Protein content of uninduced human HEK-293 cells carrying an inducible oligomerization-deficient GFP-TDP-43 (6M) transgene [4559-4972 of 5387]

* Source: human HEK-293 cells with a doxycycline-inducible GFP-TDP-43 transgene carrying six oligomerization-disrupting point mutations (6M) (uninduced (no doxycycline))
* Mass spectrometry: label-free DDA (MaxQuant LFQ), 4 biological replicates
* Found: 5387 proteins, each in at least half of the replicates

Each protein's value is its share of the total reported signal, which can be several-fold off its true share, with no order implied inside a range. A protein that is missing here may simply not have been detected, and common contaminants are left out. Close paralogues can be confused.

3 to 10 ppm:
* ABR (Active breakpoint cluster region-related protein)
* ACADS (Short-chain specific acyl-CoA dehydrogenase, mitochondrial)
* ACAP2 (Arf-GAP with coiled-coil, ANK repeat and PH domain-containing protein 2)
* ACP6 (Lysophosphatidic acid phosphatase type 6)
* ACSF3 (Malonate--CoA ligase ACSF3, mitochondrial)
* ACSS2 (Acetyl-coenzyme A synthetase, cytoplasmic)
* ACTR6 (Actin-related protein 6)
* ACTR8 (Actin-related protein 8)
* ACY1 (Aminoacylase-1)
* ADAM17 (Disintegrin and metalloproteinase domain-containing protein 17)
* ADAM9 (Disintegrin and metalloproteinase domain-containing protein 9)
* AFTPH (Aftiphilin)
* AKAP11 (A-kinase anchor protein 11)
* ALG6 (Dolichyl pyrophosphate Man9GlcNAc2 alpha-1,3-glucosyltransferase)
* ALG9 (Alpha-1,2-mannosyltransferase ALG9)
* ALKBH3 (Alpha-ketoglutarate-dependent dioxygenase alkB homolog 3)
* ANAPC10 (Anaphase-promoting complex subunit 10)
* ANAPC4 (Anaphase-promoting complex subunit 4)
* ANKRD27 (Ankyrin repeat domain-containing protein 27)
* ANKRD46 (Ankyrin repeat domain-containing protein 46)
* APAF1 (Apoptotic protease-activating factor 1)
* APPL2 (DCC-interacting protein 13-beta)
* ARAP1 (Arf-GAP with Rho-GAP domain, ANK repeat and PH domain-containing protein 1)
* ARHGAP11A (Rho GTPase-activating protein 11A)
* ARHGAP12 (Rho GTPase-activating protein 12)
* ARK2N (Protein ARK2N)
* ARL1 (ADP-ribosylation factor-like protein 1)
* ARL13B (ADP-ribosylation factor-like protein 13B)
* ARL14EP (ARL14 effector protein)
* ARMC10 (Armadillo repeat-containing protein 10)
* ARMC8 (Armadillo repeat-containing protein 8)
* ARMC9 (LisH domain-containing protein ARMC9)
* ARMH3 (Armadillo-like helical domain-containing protein 3)
* ARNT (Aryl hydrocarbon receptor nuclear translocator)
* ASCC2 (Activating signal cointegrator 1 complex subunit 2)
* ATF7 (Cyclic AMP-dependent transcription factor ATF-7)
* ATP6V0A2 (V-type proton ATPase 116 kDa subunit a 2)
* ATR (Serine/threonine-protein kinase ATR)
* AURKA (Aurora kinase A)
* AVEN (Cell death regulator Aven)
* AVL9 (Late secretory pathway protein AVL9 homolog)
* BAK1 (Bcl-2 homologous antagonist/killer)
* BAP1 (Ubiquitin carboxyl-terminal hydrolase BAP1)
* BARGIN/SH3BP1 (Bargin)
* BCAR1 (Breast cancer anti-estrogen resistance protein 1)
* BCAS3 (BCAS3 microtubule associated cell migration factor)
* BCL11A (BCL11 transcription factor A)
* BCORL1 (BCL-6 corepressor-like protein 1)
* BLOC1S5 (Biogenesis of lysosome-related organelles complex 1 subunit 5)
* BLTP2 (Bridge-like lipid transfer protein family member 2)
* BORCS6 (BLOC-1-related complex subunit 6)
* BRAF (Serine/threonine-protein kinase B-raf)
* BRIP1 (Fanconi anemia group J protein)
* C17orf75 (Protein Njmu-R1)
* CADM4 (Cell adhesion molecule 4)
* CBX4 (E3 SUMO-protein ligase CBX4)
* CCDC186 (Coiled-coil domain-containing protein 186)
* CCDC8 (Coiled-coil domain-containing protein 8)
* CCDC9 (Coiled-coil domain-containing protein 9)
* CCNY (Cyclin-Y)
* CD44 (CD44 antigen)
* CDC42EP4 (Cdc42 effector protein 4)
* CDCA5 (Sororin)
* CDCA7L (Cell division cycle-associated 7-like protein)
* CDK13 (Cyclin-dependent kinase 13)
* CDK8 (Cyclin-dependent kinase 8)
* CDS1 (Phosphatidate cytidylyltransferase 1)
* CEBPB (CCAAT/enhancer-binding protein beta)
* CENPB (Major centromere autoantigen B)
* CEP41 (Centrosomal protein of 41 kDa)
* CEP44 (Centrosomal protein of 44 kDa)
* CEP76 (Centrosomal protein of 76 kDa)
* CHCHD10 (Coiled-coil-helix-coiled-coil-helix domain-containing protein 10, mitochondrial)
* CHDH (Choline dehydrogenase, mitochondrial)
* CHM (Rab proteins geranylgeranyltransferase component A 1)
* CHMP3 (Charged multivesicular body protein 3)
* CHP1 (Calcineurin B homologous protein 1)
* CHST14 (Carbohydrate sulfotransferase 14)
* CLN5 (Bis(monoacylglycero)phosphate synthase CLN5)
* CLP1 (Polyribonucleotide 5'-hydroxyl-kinase Clp1)
* CNOT7 (CCR4-NOT transcription complex subunit 7)
* COBLL1 (Cordon-bleu protein-like 1)
* COG6 (Conserved oligomeric Golgi complex subunit 6)
* COLEC12 (Collectin-12)
* COQ7 (NADPH-dependent 3-demethoxyubiquinone 3-hydroxylase, mitochondrial)
* CORO1A (Coronin-1A)
* CPT1A (Carnitine O-palmitoyltransferase 1, liver isoform)
* CRACD (Capping protein-inhibiting regulator of actin dynamics)
* CRAT (Carnitine O-acetyltransferase)
* CREBBP (CREB-binding protein)
* CTDP1 (RNA polymerase II subunit A C-terminal domain phosphatase)
* CWC25 (Pre-mRNA-splicing factor CWC25 homolog)
* CWF19L2 (CWF19-like protein 2)
* DAGLB (Diacylglycerol lipase-beta)
* DAXX (Death domain-associated protein 6)
* DCAF6 (DDB1- and CUL4-associated factor 6)
* DCTD (Deoxycytidylate deaminase)
* DDHD2 (Triacylglycerol hydrolase DDHD2)
* DENND4A (C-myc promoter-binding protein)
* DGLUCY (D-glutamate cyclase, mitochondrial)
* DHX34 (Probable ATP-dependent RNA helicase DHX34)
* DMAC1 (Distal membrane-arm assembly complex protein 1)
* DMAC2 (Distal membrane-arm assembly complex protein 2)
* DMAC2L (ATP synthase subunit s, mitochondrial)
* DNMT3A (DNA (cytosine-5)-methyltransferase 3A)
* DOP1B (Protein DOP1B)
* DPCD (Protein DPCD)
* DPH6 (Diphthine--ammonia ligase)
* DPY19L1 (Protein C-mannosyl-transferase DPY19L1)
* DROSHA (Ribonuclease 3)
* DSCC1 (Sister chromatid cohesion protein DCC1)
* DTL (Denticleless protein homolog)
* DXO (Decapping and exoribonuclease protein)
* EBF3 (Transcription factor COE3)
* EIF4EBP2 (Eukaryotic translation initiation factor 4E-binding protein 2)
* ELF1 (ETS-related transcription factor Elf-1)
* ELF2 (ETS-related transcription factor Elf-2)
* ELP6 (Elongator complex protein 6)
* EME1 (Structure-specific endonuclease subunit EME1)
* EPHA7 (Ephrin type-A receptor 7)
* ERCC6 (DNA excision repair protein ERCC-6)
* ERICH1 (Glutamate-rich protein 1)
* EVI5 (Ecotropic viral integration site 5 protein homolog)
* EXOC6B (Exocyst complex component 6B)
* F8A1 (40-kDa huntingtin-associated protein)
* FAAH (Fatty-acid amide hydrolase 1)
* FADS1 (Acyl-CoA (8-3)-desaturase)
* FAH (Fumarylacetoacetase)
* FAM177A1 (Protein FAM177A1)
* FAM83D (Protein FAM83D)
* FAS (Tumor necrosis factor receptor superfamily member 6)
* FBRS (Probable fibrosin-1)
* FBXO22 (F-box only protein 22)
* FBXO28 (F-box only protein 28)
* FCF1 (rRNA-processing protein FCF1 homolog)
* FIRRM (FIGNL1-interacting regulator of recombination and mitosis)
* FIS1 (Mitochondrial fission 1 protein)
* FKBPL (FK506-binding protein-like)
* FLCN (Folliculin)
* FMNL2 (Formin-like protein 2)
* FOXJ3 (Forkhead box protein J3)
* FOXM1 (Forkhead box protein M1)
* FOXO3 (Forkhead box protein O3)
* FOXRED2 (FAD-dependent oxidoreductase domain-containing protein 2)
* FRYL (Protein furry homolog-like)
* FSTL1 (Follistatin-related protein 1)
* FUCA2 (Plasma alpha-L-fucosidase)
* GALE (UDP-glucose 4-epimerase)
* GATA6 (Transcription factor GATA-6)
* GDAP1 (Ganglioside-induced differentiation-associated protein 1)
* GDAP2 (Ganglioside-induced differentiation-associated protein 2)
* GEMIN8 (Gem-associated protein 8)
* GFER (FAD-linked sulfhydryl oxidase ALR)
* GGA2 (ADP-ribosylation factor-binding protein GGA2)
* GGCX (Vitamin K-dependent gamma-carboxylase)
* GHDC (GH3 domain-containing protein)
* GID4 (Glucose-induced degradation protein 4 homolog)
* GLB1L2 (Beta-galactosidase-1-like protein 2)
* GLI3 (Transcriptional activator GLI3)
* GMEB1 (Glucocorticoid modulatory element-binding protein 1)
* GPAA1 (GPI-anchor transamidase component GPAA1)
* GPCPD1 (Glycerophosphocholine phosphodiesterase GPCPD1)
* GPR107 (Protein GPR107)
* GPX8 (Probable glutathione peroxidase 8)
* GSTT2B/GSTT2 (Glutathione S-transferase theta-2B)
* GTF2H3 (General transcription factor IIH subunit 3)
* HECTD3 (E3 ubiquitin-protein ligase HECTD3)
* HECTD4 (Probable E3 ubiquitin-protein ligase HECTD4)
* HELB (DNA helicase B)
* HMGN2 (Non-histone chromosomal protein HMG-17)
* HOXA13 (Homeobox protein Hox-A13)
* HOXD13 (Homeobox protein Hox-D13)
* HTT (Huntingtin)
* Hygromycin_resistance
* IFI35 (Interferon-induced 35 kDa protein)
* IFT46 (Intraflagellar transport protein 46 homolog)
* IFT88 (Intraflagellar transport protein 88 homolog)
* IGF1R (Insulin-like growth factor 1 receptor)
* IKBKB (Inhibitor of nuclear factor kappa-B kinase subunit beta)
* ING3 (Inhibitor of growth protein 3)
* ING4 (Inhibitor of growth protein 4)
* INTS9 (Integrator complex subunit 9)
* IQCB1 (IQ calmodulin-binding motif-containing protein 1)
* IRF3 (Interferon regulatory factor 3)
* ITFG1 (T-cell immunomodulatory protein)
* ITFG2 (KICSTOR complex protein ITFG2)
* ITGA4 (Integrin alpha-4)
* ITPRID2 (Protein ITPRID2)
* JADE3 (Protein Jade-3)
* JMJD1C (Probable JmjC domain-containing histone demethylation protein 2C)
* KAT2A/KAT2B (Histone acetyltransferase KAT2A)
* KCMF1 (E3 ubiquitin-protein ligase KCMF1)
* KCTD9 (BTB/POZ domain-containing protein KCTD9)
* KDM1B (Lysine-specific histone demethylase 2)
* KDM5A (Lysine-specific demethylase 5A)
* KDM6A/UTY (Lysine-specific demethylase 6A)
* KEAP1 (Kelch-like ECH-associated protein 1)
* KIAA0930 (Uncharacterized protein KIAA0930)
* KIDINS220 (Kinase D-interacting substrate of 220 kDa)
* KIF13B (Kinesin-like protein KIF13B)
* KIF7 (Kinesin-like protein KIF7)
* KLC3 (Kinesin light chain 3)
* KLHDC4 (Kelch domain-containing protein 4)
* KLHL13/KLHL9 (Kelch-like protein 13)
* KLHL22 (Kelch-like protein 22)
* KLHL7 (Kelch-like protein 7)
* KMT2B (Histone-lysine N-methyltransferase 2B)
* LENG8 (Leukocyte receptor cluster member 8)
* LGALS1 (Galectin-1)
* LIAT1 (Protein LIAT1)
* LRR1 (Leucine-rich repeat protein 1)
* LRRC1 (Leucine-rich repeat-containing protein 1)
* LRRC20 (Leucine-rich repeat-containing protein 20)
* LRRC8D (Volume-regulated anion channel subunit LRRC8D)
* MAGED1 (Melanoma-associated antigen D1)
* MAP7D2 (MAP7 domain-containing protein 2)
* MAPT (Microtubule-associated protein tau)
* MBD1 (Methyl-CpG-binding domain protein 1)
* MBD2 (Methyl-CpG-binding domain protein 2)
* MED6 (Mediator of RNA polymerase II transcription subunit 6)
* METTL16 (RNA N(6)-adenosine-methyltransferase METTL16)
* MFGE8 (Lactadherin)
* MICAL3 ([F-actin]-monooxygenase MICAL3)
* MKNK1 (MAP kinase-interacting serine/threonine-protein kinase 1)
* MKRN1 (E3 ubiquitin-protein ligase makorin-1)
* MLYCD (Malonyl-CoA decarboxylase, mitochondrial)
* MMACHC (Cyanocobalamin reductase / alkylcobalamin dealkylase)
* MNAT1 (CDK-activating kinase assembly factor MAT1)
* MOB2 (MOB kinase activator 2)
* MOXD1 (DBH-like monooxygenase protein 1)
* MPC2 (Mitochondrial pyruvate carrier 2)
* MRPL27 (Large ribosomal subunit protein bL27m)
* MSL1 (Male-specific lethal 1 homolog)
* MSRA (Mitochondrial peptide methionine sulfoxide reductase)
* MSRB3 (Methionine-R-sulfoxide reductase B3)
* MTFR1 (Mitochondrial fission regulator 1)
* MTNAP1 (Mitochondrial nucleoid-associated protein 1)
* MTX3 (Metaxin-3)
* MVK (Mevalonate kinase)
* MYCBP2 (E3 ubiquitin-protein ligase MYCBP2)
* MYO5B (Unconventional myosin-Vb)
* MYO9B (Unconventional myosin-IXb)
* MYSM1 (Deubiquitinase MYSM1)
* NAA30 (N-alpha-acetyltransferase 30)
* NAXD (ATP-dependent (S)-NAD(P)H-hydrate dehydratase)
* NCOA3 (Nuclear receptor coactivator 3)
* NDE1 (Nuclear distribution protein nudE homolog 1)
* NDUFAF7 (Protein arginine methyltransferase NDUFAF7, mitochondrial)
* NECAP2 (Adaptin ear-binding coat-associated protein 2)
* NEO1 (Neogenin)
* NFX1 (Transcriptional repressor NF-X1)
* NME3 (Nucleoside diphosphate kinase 3)
* NME7 (Nucleoside diphosphate kinase homolog 7)
* NOP10 (H/ACA ribonucleoprotein complex subunit 3)
* NRDE2 (Nuclear exosome regulator NRDE2)
* NT5C (5'(3')-deoxyribonucleotidase, cytosolic type)
* NT5DC3 (5'-nucleotidase domain-containing protein 3)
* NUMBL (Numb-like protein)
* OFD1 (Centriole and centriolar satellite protein OFD1)
* OSBPL6 (Oxysterol-binding protein-related protein 6)
* OSGEPL1 (tRNA N6-adenosine threonylcarbamoyltransferase, mitochondrial)
* PAG1 (Phosphoprotein associated with glycosphingolipid-enriched microdomains 1)
* PAPOLG (Poly(A) polymerase gamma)
* PCGF6 (Polycomb group RING finger protein 6)
* PDZD11 (PDZ domain-containing protein 11)
* PFKFB2 (6-phosphofructo-2-kinase/fructose-2,6-bisphosphatase 2)
* PFKFB3 (6-phosphofructo-2-kinase/fructose-2,6-bisphosphatase 3)
* PHC3 (Polyhomeotic-like protein 3)
* PHF2 (Lysine-specific demethylase PHF2)
* PHF23 (PHD finger protein 23)
* PIGG (GPI ethanolamine phosphate transferase 2, catalytic subunit)
* PIGO (GPI ethanolamine phosphate transferase 3, catalytic subunit)
* PIK3R1 (Phosphatidylinositol 3-kinase regulatory subunit alpha)
* PMM1 (Phosphomannomutase 1)
* PMS2 (Mismatch repair endonuclease PMS2)
* PNPLA2 (Patatin-like phospholipase domain-containing protein 2)
* POLR3H (DNA-directed RNA polymerase III subunit RPC8)
* POMGNT1 (Protein O-linked-mannose beta-1,2-N-acetylglucosaminyltransferase 1)
* POMGNT2 (Protein O-linked-mannose beta-1,4-N-acetylglucosaminyltransferase 2)
* PRKAA2 (5'-AMP-activated protein kinase catalytic subunit alpha-2)
* PRKAR1B (cAMP-dependent protein kinase type I-beta regulatory subunit)
* PRKD2 (Serine/threonine-protein kinase D2)
* PRMT9 (Protein arginine N-methyltransferase 9)
* PROCR (Endothelial protein C receptor)
* PRPF18 (Pre-mRNA-splicing factor 18)
* PRR14L (Protein PRR14L)
* PTAR1 (Protein prenyltransferase alpha subunit repeat-containing protein 1)
* PTGR2 (Prostaglandin reductase 2)
* PTGR3 (Prostaglandin reductase 3)
* PTPN14 (Tyrosine-protein phosphatase non-receptor type 14)
* PTTG1/PTTG2 (Securin)
* PUM2 (Pumilio homolog 2)
* R3HCC1 (R3H and coiled-coil domain-containing protein 1)
* RAB11FIP5 (Rab11 family-interacting protein 5)
* RAB27A (Ras-related protein Rab-27A)
* RAB3IP (Rab-3A-interacting protein)
* RANBP10 (Ran-binding protein 10)
* RANBP6 (Ran-binding protein 6)
* RARS2 (Probable arginine--tRNA ligase, mitochondrial)
* RBM38/RBM24 (RNA-binding protein 38)
* RBMX2 (RNA-binding motif protein, X-linked 2)
* RBSN (Rabenosyn-5)
* RBX1 (E3 ubiquitin-protein ligase RBX1)
* RCC1L (RCC1-like G exchanging factor-like protein)
* RDH10 (Retinol dehydrogenase 10)
* REEP2 (Receptor expression-enhancing protein 2)
* RFK (Riboflavin kinase)
* RFXAP (Regulatory factor X-associated protein)
* RLF (Zinc finger protein Rlf)
* RNF138 (E3 ubiquitin-protein ligase RNF138)
* RNF14 (E3 ubiquitin-protein ligase RNF14)
* RP9 (Retinitis pigmentosa 9 protein)
* RPS6KB2 (Ribosomal protein S6 kinase beta-2)
* RRAGA/RRAGB (Ras-related GTP-binding protein A)
* RRAGC/RRAGD (Ras-related GTP-binding protein C)
* RREB1 (Ras-responsive element-binding protein 1)
* RUFY2 (RUN and FYVE domain-containing protein 2)
* RUSC1 (AP-4 complex accessory subunit RUSC1)
* RWDD4 (RWD domain-containing protein 4)
* RXRB/RXRA (Retinoic acid receptor RXR-beta)
* SAP30 (Histone deacetylase complex subunit SAP30)
* SCAPER (S phase cyclin A-associated protein in the endoplasmic reticulum)
* SCFD2 (Sec1 family domain-containing protein 2)
* SELENOO (Protein adenylyltransferase SelO, mitochondrial)
* SENP6 (Sentrin-specific protease 6)
* SERINC1 (Serine incorporator 1)
* SESN2 (Sestrin-2)
* SGO1 (Shugoshin 1)
* SH3BP4 (SH3 domain-binding protein 4)
* SHC1 (SHC-transforming protein 1)
* SHKBP1 (SH3KBP1-binding protein 1)
* SIX1 (Homeobox protein SIX1)
* SLC1A4 (Neutral amino acid transporter A)
* SLC25A21 (Mitochondrial 2-oxodicarboxylate carrier)
* SLC39A6 (Zinc transporter ZIP6)
* SLC44A1 (Choline transporter-like protein 1)
* SLC7A2 (Cationic amino acid transporter 2)
* SMAP2 (Stromal membrane-associated protein 2)
* SNTB1 (Beta-1-syntrophin)
* SNX15 (Sorting nexin-15)
* SNX18 (Sorting nexin-18)
* SPINT2 (Kunitz-type protease inhibitor 2)
* SPTY2D1 (Protein SPT2 homolog)
* SQOR (Sulfide:quinone oxidoreductase, mitochondrial)
* SREK1IP1 (Protein SREK1IP1)
* STMN3 (Stathmin-3)
* STX3 (Syntaxin-3)
* SVBP (Small vasohibin-binding protein)
* SYF2 (Pre-mRNA-splicing factor SYF2)
* TADA1 (Transcriptional adapter 1)
* TAF1/TAF1L (Transcription initiation factor TFIID subunit 1)
* TAF2 (Transcription initiation factor TFIID subunit 2)
* TAF5 (Transcription initiation factor TFIID subunit 5)
* TAF5L (TAF5-like RNA polymerase II p300/CBP-associated factor-associated factor 65 kDa subunit 5L)
* TAPBP (Tapasin)
* TARS3 (Threonine--tRNA ligase 2, cytoplasmic)
* TAX1BP3 (Tax1-binding protein 3)
* TCF7L2/TCF7L1 (Transcription factor 7-like 2)
* TDRD7 (Tudor domain-containing protein 7)
* TENT4B (Terminal nucleotidyltransferase 4B)
* TEX2 (Testis-expressed protein 2)
* TFE3 (Transcription factor E3)
* TGOLN2 (Trans-Golgi network integral membrane protein 2)
* TLK2 (Serine/threonine-protein kinase tousled-like 2)
* TMED1 (Transmembrane emp24 domain-containing protein 1)
* TMEM106B (Transmembrane protein 106B)
* TMEM223 (Transmembrane protein 223)
* TMEM259 (Membralin)
* TMEM70 (Transmembrane protein 70, mitochondrial)
* TMEM87A (Transmembrane protein 87A)
* TNRC6A (Trinucleotide repeat-containing gene 6A protein)
* TP53I11 (Tumor protein p53-inducible protein 11)
* TPBG (Trophoblast glycoprotein)
* TPGS1 (Tubulin polyglutamylase complex subunit 1)
* TRAPPC2L (Trafficking protein particle complex subunit 2-like protein)
* TRIM9 (E3 ubiquitin-protein ligase TRIM9)
* TRMT61B (tRNA (adenine(58)-N(1))-methyltransferase, mitochondrial)
* TTC9C (Tetratricopeptide repeat protein 9C)
* TTF1 (Transcription termination factor 1)
* TYSND1 (Peroxisomal leader peptide-processing protease)
* UBAC2 (Ubiquitin-associated domain-containing protein 2)
* UBN2 (Ubinuclein-2)
* UBXN8 (UBX domain-containing protein 8)
* ULBP2/RAET1L/RAET1G (UL16-binding protein 2)
* ULBP3 (UL16-binding protein 3)
* UQCC6 (Ubiquinol-cytochrome c reductase complex assembly factor 6)
* UQCRH (Cytochrome b-c1 complex subunit 6, mitochondrial)
* URGCP (Up-regulator of cell proliferation)
* USE1 (Vesicle transport protein USE1)
* USP20 (Ubiquitin carboxyl-terminal hydrolase 20)
* UTP23 (rRNA-processing protein UTP23 homolog)
* VIPAS39 (Spermatogenesis-defective protein 39 homolog)
* VKORC1L1 (Vitamin K epoxide reductase complex subunit 1-like protein 1)
* VPS37A (Vacuolar protein sorting-associated protein 37A)
* VPS72 (Vacuolar protein sorting-associated protein 72 homolog)
* VRK3 (Serine/threonine-protein kinase VRK3)
* WDCP (WD repeat and coiled-coil-containing protein)
* WDR13 (WD repeat-containing protein 13)
* WDR37 (WD repeat-containing protein 37)
* WDR73 (Integrator complex assembly factor WDR73)
* WDR83 (WD repeat domain-containing protein 83)
* WFS1 (Wolframin)
* XPC (DNA repair protein complementing XP-C cells)
* XPO6 (Exportin-6)
* XPR1 (Solute carrier family 53 member 1)
* YAE1 (Protein YAE1 homolog)
* ZBTB21 (Zinc finger and BTB domain-containing protein 21)
* ZBTB7A (Zinc finger and BTB domain-containing protein 7A)
* ZC2HC1A (Zinc finger C2HC domain-containing protein 1A)
* ZFP91 (E3 ubiquitin-protein ligase ZFP91)
* ZHX2 (Zinc fingers and homeoboxes protein 2)
* ZNF217 (Zinc finger protein 217)
* ZNF483 (Zinc finger protein 483)
* ZNF615 (Zinc finger protein 615)